**DDB1- and CUL4-associated factor 13 (At4g28450), Arabidopsis thaliana**

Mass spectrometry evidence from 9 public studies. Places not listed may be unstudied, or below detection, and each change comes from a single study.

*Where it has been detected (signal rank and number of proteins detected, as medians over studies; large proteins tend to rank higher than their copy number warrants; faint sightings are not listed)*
• root [no. 3900 of 7600 (3 studies, 2000 to 4000)]
• seedling [no. 3600 of 5800 (1 study)]

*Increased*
• imbibed (48 h) vs freshly harvested seeds, polysomal fraction [seeds of Arabidopsis thaliana accession Col-0]: 6.6-fold (n=3)
• proUBQ10::sfGFP-MfnG (OMY-producing) vs wild type [shoots of 14-day-old Arabidopsis thaliana seedlings grown on MS Gelzan plates]: 1.6-fold (n=3)

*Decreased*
• Cvi-0 vs Col-0, imbibed seeds, monosomal fraction [seeds of Arabidopsis thaliana accession Cvi-0 vs seeds of Arabidopsis thaliana accession Col-0]: 3.6-fold (n=3)
• light-grown vs dark-grown [Arabidopsis thaliana cell suspension cultures]: quantified only in dark (n=4)
• nitrogen starvation vs control with nitrogen [Arabidopsis thaliana Col-0 plants]: 2.6-fold (n=4)
• nitrogen starvation vs control with nitrogen, in atg5 knockout [Arabidopsis thaliana plants]: 19-fold (n=4)
• nitrogen starvation vs control with nitrogen, in atg7 knockout [Arabidopsis thaliana plants]: 6.8-fold (n=4)
• nitrogen starvation vs control with nitrogen, in atg8 nine-gene mutant [Arabidopsis thaliana plants]: 9.3-fold (n=4)

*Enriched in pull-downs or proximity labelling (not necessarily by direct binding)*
• YFP-RH3 pull-down vs untransformed control, Pst DC3000 (HopZ1a) inoculated [anti-GFP pull-downs from leaves of adult Arabidopsis thaliana plants inoculated with Pseudomonas syringae pv. tomato DC3000 (HopZ1a)]: quantified only in RH3 HopZ1a (n=3)
• VRN1-FLAG line #24 IP vs IP in wild type without the transgene [anti-FLAG immunoprecipitates from crosslinked nuclei of Arabidopsis thaliana seedlings]: 5.7-fold (n=2)
• VRN1-FLAG line #37 IP vs IP in wild type without the transgene [anti-FLAG immunoprecipitates from crosslinked nuclei of Arabidopsis thaliana seedlings]: 7.8-fold (n=2)